Uncharacterized protein (XELAEV_18013839mg) in Xenopus laevis

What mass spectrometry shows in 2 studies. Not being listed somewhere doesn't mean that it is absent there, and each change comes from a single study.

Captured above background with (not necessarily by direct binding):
- SCAI-N antibody pull-down vs control IgG [antibody pull-downs from Xenopus laevis egg extract]: quantified only in SCAI-N (n=4)
- SCAI-C antibody pull-down vs control IgG [antibody pull-downs from Xenopus laevis egg extract]: quantified only in SCAI-C (n=4)

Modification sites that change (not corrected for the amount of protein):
- S808 phosphorylation (A0A974DSD5): Gwl depletion vs control antibody, 4 h after germinal vesicle breakdown [progesterone-matured Xenopus laevis oocytes injected with HA-TRIM21 mRNA]: 9.6× lower (n=5)